## Small ribosomal subunit protein uS12 (crp-28), Neurospora crassa [Q9HE74]

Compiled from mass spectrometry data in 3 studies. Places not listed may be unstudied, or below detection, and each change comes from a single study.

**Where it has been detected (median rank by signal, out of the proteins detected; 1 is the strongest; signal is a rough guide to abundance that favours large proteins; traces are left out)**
• cultured cells	no. 270 of 3200 (2 studies, 77 to 460)
• mycelium	no. 990 of 3600 (1 study)
• conidia	no. 1300 of 3600 (1 study)